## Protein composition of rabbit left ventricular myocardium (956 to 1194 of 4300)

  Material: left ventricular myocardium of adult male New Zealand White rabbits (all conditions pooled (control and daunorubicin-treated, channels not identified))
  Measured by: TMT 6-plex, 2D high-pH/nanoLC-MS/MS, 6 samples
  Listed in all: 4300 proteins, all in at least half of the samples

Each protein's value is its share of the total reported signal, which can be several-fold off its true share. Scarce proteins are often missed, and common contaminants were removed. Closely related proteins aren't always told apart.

| rank | gene or accession | accession | protein name | share (%) |
| --- | --- | --- | --- | --- |
| 956 | EIF5B | U3KLT5 | Eukaryotic translation initiation factor 5B | 0.021 |
| 957 | PFDN6 | G1SZJ5 | Prefoldin subunit 6 | 0.021 |
| 958 | ELF1 | G1SPS8 | E74 like ETS transcription factor 1 | 0.021 |
| 959 | TFRC | G1TCW1 | Transferrin receptor protein 1 | 0.021 |
| 960 | NCEH1 | G1SNQ9 | Neutral cholesterol ester hydrolase 1 | 0.021 |
| 961 | RAD23B | G1SST9 | UV excision repair protein RAD23 | 0.021 |
| 962 | LNPEP | G1SFU4 | Leucyl and cystinyl aminopeptidase | 0.021 |
| 963 | RPS25 | G1TDB3 | Small ribosomal subunit protein eS25 | 0.021 |
| 964 | LMAN1 | G1U5L3 | Lectin, mannose binding 1 | 0.021 |
| 965 | PAK2 | Q29502 | Serine/threonine-protein kinase PAK 2 | 0.021 |
| 966 | GART | G1SKK0 | Trifunctional purine biosynthetic protein adenosine-3 | 0.021 |
| 967 | TMX3 | G1SMZ8 | Thioredoxin related transmembrane protein 3 | 0.021 |
| 968 | G1SD89 | G1SD89 | VWFA domain-containing protein | 0.021 |
| 969 | A0A5F9D525 | A0A5F9D525 | RAP1B, member of RAS oncogene family | 0.021 |
| 970 | EIF3B | G1SZ03 | Eukaryotic translation initiation factor 3 subunit B | 0.02 |
| 971 | TXNDC5 | G1TIZ5 | Thioredoxin domain containing 5 | 0.02 |
| 972 | G1U644 | G1U644 | LRR binding FLII interacting protein 1 | 0.02 |
| 973 | ADD3 | U3KME3 | Adducin 3 | 0.02 |
| 974 | NUP93 | G1SH10 | Nuclear pore complex protein Nup93 | 0.02 |
| 975 | ATP6V1A | G1SR29 | H(+)-transporting two-sector ATPase | 0.02 |
| 976 | MARS1 | G1SSX5 | Methionine--tRNA ligase, cytoplasmic | 0.02 |
| 977 | G1U2X0 | G1U2X0 | Carbonyl reductase (NADPH) | 0.02 |
| 978 | G1SM51 | G1SM51 | 26S proteasome non-ATPase regulatory subunit 13 | 0.02 |
| 979 | RPL13 | G1TKB3 | Large ribosomal subunit protein eL13 | 0.02 |
| 980 | ABHD16A | G1TMM5 | Alpha/beta hydrolase domain-containing protein 16A | 0.02 |
| 981 | CLTA | U3KM64 | Clathrin light chain | 0.02 |
| 982 | CARKD | G1T9P2 | ATP-dependent (S)-NAD(P)H-hydrate dehydratase | 0.02 |
| 983 | OCIAD1 | G1TUY5 | OCIA domain containing 1 | 0.02 |
| 984 | A0A5F9CUH2 | A0A5F9CUH2 | ADP-ribosylation factor-like protein 8B | 0.02 |
| 985 | GLRX3 | A0A5F9D2J2 | Glutaredoxin 3 | 0.02 |
| 986 | A0A5F9C7C8 | A0A5F9C7C8 | Cysteine desulfurase, mitochondrial | 0.02 |
| 987 | SARS1 | P13642 | Serine--tRNA ligase, cytoplasmic | 0.02 |
| 988 | FAM120A | G1SZN0 | Family with sequence similarity 120A | 0.02 |
| 989 | SPRYD4 | G1STS9 | SPRY domain containing 4 | 0.02 |
| 990 | SEC23A | A0A5F9CGE5 | Protein transport protein SEC23 | 0.02 |
| 991 | G1U5N7 | G1U5N7 | RRM domain-containing protein | 0.02 |
| 992 | MACROH2A1 | A0A5F9C5U5 | Core histone macro-H2A | 0.02 |
| 993 | G1TK53 | G1TK53 | N-acyl-L-amino-acid amidohydrolase | 0.02 |
| 994 | G1ST47 | G1ST47 | Cytochrome c oxidase subunit | 0.02 |
| 995 | YBX1 | Q28618 | Y-box-binding protein 1 | 0.02 |
| 996 | ITSN1 | A0A5F9DV39 | Intersectin 1 | 0.02 |
| 997 | RAB6A | G1SWY0 | RAB6A, member RAS oncogene family | 0.02 |
| 998 | HNRNPH1 | A0A5F9D8K9 | Heterogeneous nuclear ribonucleoprotein H1 | 0.02 |
| 999 | TRNT1 | G1SVF9 | tRNA nucleotidyl transferase 1 | 0.02 |
| 1000 | HSPB2 | G1T4G1 | SHSP domain-containing protein | 0.02 |
| 1001 | GSPT1 | G1SMG5 | G1 to S phase transition 1 | 0.02 |
| 1002 | G1TB98 | G1TB98 | Reticulocalbin-3 | 0.019 |
| 1003 | LIMA1 | G1T473 | LIM domain and actin binding 1 | 0.019 |
| 1004 | GNAS | A0A5F9CPG8 | GNAS complex locus | 0.019 |
| 1005 | NAPG | G1T2V6 | NSF attachment protein gamma | 0.019 |
| 1006 | FKBP1A | P62943 | Peptidyl-prolyl cis-trans isomerase FKBP1A | 0.019 |
| 1007 | CD36 | G1SHP3 | Glycoprotein IIIb | 0.019 |
| 1008 | COPS3 | U3KMS5 | COP9 signalosome complex subunit 3 | 0.019 |
| 1009 | EIF3H | A0A5F9DPC3 | Eukaryotic translation initiation factor 3 subunit H | 0.019 |
| 1010 | SERPIND1 | P47776 | Heparin cofactor 2 | 0.019 |
| 1011 | SERPINF2 | A0A5F9DFI8 | SERPIN domain-containing protein | 0.019 |
| 1012 | SERPINB9 | G1SN70 | Serpin family B member 9 | 0.019 |
| 1013 | ABHD10 | G1SKT3 | Abhydrolase domain containing 10 | 0.019 |
| 1014 | G1T6N0 | G1T6N0 | TIM21-like protein, mitochondrial | 0.019 |
| 1015 | RTN4IP1 | G1T5A5 | Reticulon 4 interacting protein 1 | 0.019 |
| 1016 | TUBB2B | G1SY02 | Tubulin beta chain | 0.019 |
| 1017 | FOLH1 | G1TPI0 | Folate hydrolase 1 | 0.019 |
| 1018 | IGF2R | A0A5F9D742 | Insulin like growth factor 2 receptor | 0.019 |
| 1019 | G1TJ79 | G1TJ79 | Aminotran_1_2 domain-containing protein | 0.019 |
| 1020 | ITGA6 | G1SD83 | Integrin subunit alpha 6 | 0.019 |
| 1021 | GBP1 | G1TDB6 | Guanylate binding protein 1 | 0.019 |
| 1022 | COL4A2 | G1T548 | Collagen type IV alpha 2 chain | 0.019 |
| 1023 | ATAD1 | G1T2K6 | ATPase family AAA domain containing 1 | 0.019 |
| 1024 | HP1BP3 | A0A5F9CYK3 | Heterochromatin protein 1-binding protein 3 | 0.019 |
| 1025 | PURA | G1T0N5 | Purine rich element binding protein A | 0.019 |
| 1026 | A0A5F9D345 | A0A5F9D345 | Non-POU domain-containing octamer-binding protein | 0.019 |
| 1027 | IMPA1 | G1T7L5 | Inositol-phosphate phosphatase | 0.019 |
| 1028 | G1TGW1 | G1TGW1 | Eukaryotic translation initiation factor 5 | 0.019 |
| 1029 | NARS1 | G1SIV7 | Asparaginyl-tRNA synthetase 1 | 0.019 |
| 1030 | TBRG4 | G1STF8 | Transforming growth factor beta regulator 4 | 0.019 |
| 1031 | PCYOX1L | G1SUY5 | Prenylcysteine oxidase 1 like | 0.019 |
| 1032 | SERPINF1 | G1SCK5 | Serpin family F member 1 | 0.019 |
| 1033 | RHOT1 | A0A5F9DVX1 | Ras homolog family member T1 | 0.019 |
| 1034 | ACTR1A | G1SPM5 | Actin related protein 1A | 0.019 |
| 1035 | MAN2A2 | G1T643 | Mannosidase alpha class 2A member 2 | 0.019 |
| 1036 | A0A5F9DVI3 | A0A5F9DVI3 | Polyadenylate-binding protein | 0.019 |
| 1037 | MCAM | G1U146 | Melanoma cell adhesion molecule | 0.019 |
| 1038 | NMT1 | G1SRL3 | Glycylpeptide N-tetradecanoyltransferase | 0.019 |
| 1039 | PSMB2 | G1T4X8 | Proteasome subunit beta | 0.019 |
| 1040 | CUL5 | Q29425 | Cullin-5 | 0.019 |
| 1041 | ARMT1 | G1SHQ9 | Sugar phosphate phosphatase | 0.019 |
| 1042 | RPL34 | G1TXG5 | Large ribosomal subunit protein eL34 | 0.019 |
| 1043 | ECHDC1 | A0A5F9CKD8 | Ethylmalonyl-CoA decarboxylase 1 | 0.019 |
| 1044 | NIBAN1 | G1T8T9 | Niban apoptosis regulator 1 | 0.019 |
| 1045 | RPL18A | G1TTY7 | Large ribosomal subunit protein eL20 | 0.019 |
| 1046 | GPD1 | P08507 | Glycerol-3-phosphate dehydrogenase [NAD(+)], cytoplasmic | 0.019 |
| 1047 | FBLN5 | A0A5F9D150 | Fibulin-5 | 0.019 |
| 1048 | FKBP3 | O46638 | Peptidyl-prolyl cis-trans isomerase FKBP3 | 0.019 |
| 1049 | PSMD14 | A0A5F9C434 | 26S proteasome regulatory subunit RPN11 | 0.019 |
| 1050 | BCLAF1 | G1TBH5 | BCL2 associated transcription factor 1 | 0.018 |
| 1051 | G1SQG6 | G1SQG6 | SERPIN domain-containing protein | 0.018 |
| 1052 | EPS15L1 | G1SZW8 | Epidermal growth factor receptor pathway substrate 15 like 1 | 0.018 |
| 1053 | SRP54 | G1STX4 | Signal recognition particle 54 kDa protein | 0.018 |
| 1054 | A0A5F9CIC7 | A0A5F9CIC7 | EF-hand domain-containing protein | 0.018 |
| 1055 | PCK2 | G1SIF2 | Phosphoenolpyruvate carboxykinase (GTP) | 0.018 |
| 1056 | ADSL | G1TB17 | Adenylosuccinate lyase | 0.018 |
| 1057 | PSME2 | G1SIH1 | Proteasome activator subunit 2 | 0.018 |
| 1058 | G1T2L1 | G1T2L1 | Proteasome subunit alpha type | 0.018 |
| 1059 | COPS7A | G1T0T5 | COP9 signalosome subunit 7A | 0.018 |
| 1060 | PDPR | G1SP02 | Pyruvate dehydrogenase phosphatase regulatory subunit | 0.018 |
| 1061 | HARS1 | G1SLD6 | Histidine--tRNA ligase, cytoplasmic | 0.018 |
| 1062 | EIF3L | G1SED9 | Eukaryotic translation initiation factor 3 subunit L | 0.018 |
| 1063 | HMGN3 | A0A5F9D7D2 | High mobility group nucleosome-binding domain-containing protein 3 | 0.018 |
| 1064 | SCRN3 | A0A5F9D4J4 | Secernin 3 | 0.018 |
| 1065 | CCDC51 | G1SGF7 | Coiled-coil domain containing 51 | 0.018 |
| 1066 | G1U1C0 | G1U1C0 | WD_REPEATS_REGION domain-containing protein | 0.018 |
| 1067 | UCHL3 | G1SRQ2 | Ubiquitin carboxyl-terminal hydrolase | 0.018 |
| 1068 | ERAP1 | A0A5F9DKY6 | Aminopeptidase | 0.018 |
| 1069 | SRP68 | G1T0F6 | Signal recognition particle subunit SRP68 | 0.018 |
| 1070 | TINAGL1 | G1U267 | Tubulointerstitial nephritis antigen like 1 | 0.018 |
| 1071 | C6 | A0A5F9DR45 | Complement component C6 | 0.018 |
| 1072 | HMOX2 | P43242 | Heme oxygenase 2 | 0.018 |
| 1073 | A0A5F9CDQ0 | A0A5F9CDQ0 | Carboxylic ester hydrolase | 0.018 |
| 1074 | DAP3 | G1SMI7 | Death associated protein 3 | 0.018 |
| 1075 | PTER | A0A5F9D2K5 | Parathion hydrolase-related protein | 0.018 |
| 1076 | PSMD4 | B7NZD2 | 26S proteasome non-ATPase regulatory subunit 4 | 0.018 |
| 1077 | RPS13 | G1SP51 | Small ribosomal subunit protein uS15 | 0.018 |
| 1078 | DNPEP | G1T3E6 | Aspartyl aminopeptidase | 0.018 |
| 1079 | PXN | A0A5F9C583 | Paxillin | 0.018 |
| 1080 | STRN3 | G1T196 | Striatin 3 | 0.018 |
| 1081 | SRSF4 | G1TTB5 | Serine and arginine rich splicing factor 4 | 0.018 |
| 1082 | COL5A3 | G1T8B1 | Collagen type V alpha 3 chain | 0.018 |
| 1083 | RPS12 | G1SFR8 | Small ribosomal subunit protein eS12 | 0.018 |
| 1084 | CSPG4 | G1SJ72 | Chondroitin sulfate proteoglycan 4 | 0.018 |
| 1085 | THYN1 | G1T302 | Thymocyte nuclear protein 1 | 0.018 |
| 1086 | SSBP1 | Q95KK4 | Single-stranded DNA-binding protein, mitochondrial | 0.018 |
| 1087 | G1TS93 | G1TS93 | Protein phosphatase 1 regulatory subunit 22 | 0.018 |
| 1088 | RPL12 | G1SMR7 | Large ribosomal subunit protein uL11 | 0.018 |
| 1089 | MLEC | G1SV03 | Malectin | 0.018 |
| 1090 | SH3BGRL | G1T6L5 | SH3 domain binding glutamate rich protein like | 0.018 |
| 1091 | RAB14 | G1T5V3 | Ras-related protein Rab-14 | 0.018 |
| 1092 | DNAJC11 | A0A5F9D059 | DnaJ heat shock protein family (Hsp40) member C11 | 0.018 |
| 1093 | G1SKS0 | G1SKS0 | Actin-related protein 2/3 complex subunit | 0.018 |
| 1094 | MRPS26 | G1T2V0 | Mitochondrial ribosomal protein S26 | 0.018 |
| 1095 | LTBP2 | A0A5F9CAG8 | Latent transforming growth factor beta binding protein 2 | 0.018 |
| 1096 | UBE3A | G1TKQ8 | Ubiquitin-protein ligase E3A | 0.018 |
| 1097 | GCLM | G1T647 | GCS light chain | 0.018 |
| 1098 | U3KMY5 | U3KMY5 | Complex I-B15 | 0.018 |
| 1099 | RAB5B | G1T6C0 | RAB5B, member RAS oncogene family | 0.018 |
| 1100 | FAM185A | G1U502 | Family with sequence similarity 185 member A | 0.018 |
| 1101 | A0A5F9C0P4 | A0A5F9C0P4 | Carboxylic ester hydrolase | 0.018 |
| 1102 | S100A1 | G1SI86 | Protein S100 | 0.018 |
| 1103 | PRPSAP2 | A0A5F9C0T9 | Phosphoribosyl pyrophosphate synthetase associated protein 2 | 0.018 |
| 1104 | CDH5 | G1SYT1 | Cadherin-5 | 0.018 |
| 1105 | APOA1BP | G1TB49 | NAD(P)H-hydrate epimerase | 0.018 |
| 1106 | SAR1A | G1SM05 | Secretion associated Ras related GTPase 1A | 0.018 |
| 1107 | NUCB1 | G1TLD3 | Nucleobindin-1 | 0.017 |
| 1108 | ELAVL1 | G1TAE2 | ELAV-like protein | 0.017 |
| 1109 | G1SPB6 | G1SPB6 | Acyl-CoA synthetase long chain family member 1 | 0.017 |
| 1110 | TACC1 | A0A5F9DQB4 | Transforming acidic coiled-coil containing protein 1 | 0.017 |
| 1111 | GALK1 | G1T8H3 | Galactokinase 1 | 0.017 |
| 1112 | G1SW41 | G1SW41 | E2 ubiquitin-conjugating enzyme | 0.017 |
| 1113 | CA3 | G1T1V5 | Carbonic anhydrase | 0.017 |
| 1114 | MAPT | G1T176 | Microtubule-associated protein | 0.017 |
| 1115 | A0A5F9DRT6 | A0A5F9DRT6 | MICOS complex subunit | 0.017 |
| 1116 | RPS5 | G1TFM5 | Small ribosomal subunit protein uS7 | 0.017 |
| 1117 | MTIF3 | A0A5F9CQF0 | Mitochondrial translational initiation factor 3 | 0.017 |
| 1118 | DYNLL2 | G1TBW9 | Dynein light chain | 0.017 |
| 1119 | VPS26A | G1TM00 | VPS26, retromer complex component A | 0.017 |
| 1120 | SARNP | G1SYL9 | SAP domain containing ribonucleoprotein | 0.017 |
| 1121 | G1TZZ3 | G1TZZ3 | UBC core domain-containing protein | 0.017 |
| 1122 | AP2M1 | G1SM15 | AP-2 complex subunit mu | 0.017 |
| 1123 | G1TMU2 | G1TMU2 | Heteroous nuclear ribonucleoprotein F | 0.017 |
| 1124 | SBDS | G1SJ57 | Ribosome maturation protein SBDS | 0.017 |
| 1125 | DNAJB6 | G1SCI2 | DnaJ heat shock protein family (Hsp40) member B6 | 0.017 |
| 1126 | G1SV35 | G1SV35 | 5-AMP-activated protein kinase subunit gamma-1 | 0.017 |
| 1127 | ECHDC3 | G1SWM7 | Enoyl-CoA hydratase domain containing 3 | 0.017 |
| 1128 | RAB10 | A0A5F9CTU0 | RAB10, member RAS oncogene family | 0.017 |
| 1129 | CAPNS1 | P06813 | Calpain small subunit 1 | 0.017 |
| 1130 | COQ3 | A0A5F9CKT2 | Ubiquinone biosynthesis O-methyltransferase, mitochondrial | 0.017 |
| 1131 | PEPD | A0A5F9CQN2 | Peptidase D | 0.017 |
| 1132 | CUL3 | G1SZR6 | Cullin 3 | 0.017 |
| 1133 | S100A6 | P30801 | Protein S100-A6 | 0.017 |
| 1134 | SNX2 | G1T5E6 | Sorting nexin-2 | 0.017 |
| 1135 | G1SMS3 | G1SMS3 | Actin related protein 2 | 0.017 |
| 1136 | ABCB10 | G1SSN0 | ATP binding cassette subfamily B member 10 | 0.017 |
| 1137 | HNRNPD | A0A5F9D911 | Heterogeneous nuclear ribonucleoprotein D | 0.017 |
| 1138 | CAB39 | G1T157 | Calcium binding protein 39 | 0.017 |
| 1139 | TRAPPC3 | G1T0H7 | Trafficking protein particle complex subunit | 0.017 |
| 1140 | SARS2 | G1SDU8 | Seryl-tRNA synthetase | 0.017 |
| 1141 | ALG8 | G1SEF1 | NADH dehydrogenase [ubiquinone] 1 subunit C2 | 0.017 |
| 1142 | AIMP1 | G1U1M3 | Aminoacyl tRNA synthetase complex interacting multifunctional protein 1 | 0.017 |
| 1143 | CCDC6 | G1SP27 | Coiled-coil domain containing 6 | 0.017 |
| 1144 | A0A5F9DT70 | A0A5F9DT70 | ATP synthase membrane subunit DAPIT | 0.017 |
| 1145 | SERPINH1 | G1TV79 | Collagen-binding protein | 0.017 |
| 1146 | A0A5F9CGX2 | A0A5F9CGX2 | Calponin | 0.017 |
| 1147 | CSNK2A1 | P33674 | Casein kinase II subunit alpha | 0.017 |
| 1148 | MAP7D1 | A0A5F9DEV9 | MAP7 domain containing 1 | 0.017 |
| 1149 | MESD | G1TWK7 | LDLR chaperone MESD | 0.017 |
| 1150 | MAOB | A0A5F9CSX3 | Amine oxidase | 0.017 |
| 1151 | PDLIM4 | G1TNL6 | PDZ and LIM domain 4 | 0.017 |
| 1152 | ITGA1 | G1T169 | Integrin subunit alpha 1 | 0.017 |
| 1153 | PHKA1 | P18688 | Phosphorylase b kinase regulatory subunit alpha, skeletal muscle isoform | 0.017 |
| 1154 | MIPEP | G1TTM6 | Mitochondrial intermediate peptidase | 0.017 |
| 1155 | CNDP2 | G1SKV7 | Carnosine dipeptidase 2 | 0.017 |
| 1156 | CYRIB | G1T5Y2 | CYFIP related Rac1 interactor B | 0.016 |
| 1157 | RILPL1 | A0A5F9D3U9 | Rab interacting lysosomal protein like 1 | 0.016 |
| 1158 | PRPS1 | G1T373 | Ribose-phosphate diphosphokinase | 0.016 |
| 1159 | MRPL37 | G1T120 | Mitochondrial ribosomal protein L37 | 0.016 |
| 1160 | G1TKE8 | G1TKE8 | PKS_ER domain-containing protein | 0.016 |
| 1161 | G1T4V2 | G1T4V2 | MOSC domain-containing protein | 0.016 |
| 1162 | G1SNF2 | G1SNF2 | Methenyltetrahydrofolate cyclohydrolase | 0.016 |
| 1163 | SCARB2 | G1SJL6 | Scavenger receptor class B member 2 | 0.016 |
| 1164 | WDR44 | G1T5T2 | WD repeat-containing protein 44 | 0.016 |
| 1165 | ABCB8 | G1SVN5 | ATP binding cassette subfamily B member 8 | 0.016 |
| 1166 | PLGRKT | G1SUG3 | Plasminogen receptor with a C-terminal lysine | 0.016 |
| 1167 | CLINT1 | A0A5F9D7A7 | Clathrin interactor 1 | 0.016 |
| 1168 | HRC | P16230 | Sarcoplasmic reticulum histidine-rich calcium-binding protein | 0.016 |
| 1169 | CORO1B | Q9XS70 | Coronin-1B | 0.016 |
| 1170 | PSMB4 | G1T918 | Proteasome subunit beta | 0.016 |
| 1171 | SPTA1 | G1STR7 | Spectrin alpha, erythrocytic 1 | 0.016 |
| 1172 | PLOD1 | G1TIZ2 | Procollagen-lysine 5-dioxygenase | 0.016 |
| 1173 | SRPRA | A0A5F9CI80 | SRP receptor subunit alpha | 0.016 |
| 1174 | PDAP1 | G1SZK4 | PDGFA associated protein 1 | 0.016 |
| 1175 | RBM4 | G1SME4 | RNA-binding protein 4 | 0.016 |
| 1176 | A0A5F9DKV6 | A0A5F9DKV6 | Receptor expression-enhancing protein | 0.016 |
| 1177 | EPS15 | G1SLH7 | Epidermal growth factor receptor pathway substrate 15 | 0.016 |
| 1178 | PLEKHA7 | G1TDK5 | Pleckstrin homology domain containing A7 | 0.016 |
| 1179 | SH3KBP1 | G1TH36 | SH3 domain containing kinase binding protein 1 | 0.016 |
| 1180 | DDOST | A0A5F9DT69 | Dolichyl-diphosphooligosaccharide--protein glycosyltransferase 48 kDa subunit | 0.016 |
| 1181 | PDP1 | G1SKR5 | Pyruvate dehyrogenase phosphatase catalytic subunit 1 | 0.016 |
| 1182 | CUL4A | G1SXJ6 | Cullin 4A | 0.016 |
| 1183 | ISCU | G1TBC6 | Iron-sulfur cluster assembly enzyme | 0.016 |
| 1184 | TOM1 | G1SZP0 | Target of myb1 membrane trafficking protein | 0.016 |
| 1185 | ZYX | G1TNJ2 | Zyxin | 0.016 |
| 1186 | G3BP2 | G1SJC7 | G3BP stress granule assembly factor 2 | 0.016 |
| 1187 | MTAP | G1T2Z8 | S-methyl-5-thioadenosine phosphorylase | 0.016 |
| 1188 | PRKAA2 | G1SMV0 | 5-AMP-activated protein kinase catalytic subunit alpha-2 | 0.016 |
| 1189 | ECPAS | G1SLF8 | Ecm29 proteasome adaptor and scaffold | 0.016 |
| 1190 | APP | A0A5F9DQE8 | Amyloid-beta A4 protein | 0.016 |
| 1191 | OBSL1 | G1TG06 | Uncharacterized protein | 0.016 |
| 1192 | A0A5F9CZL2 | A0A5F9CZL2 | Prothymosin alpha | 0.016 |
| 1193 | SERPING1 | G1SCJ8 | Serpin family G member 1 | 0.016 |
| 1194 | BCAT2 | G1U0T4 | Branched chain amino acid transaminase 2 | 0.016 |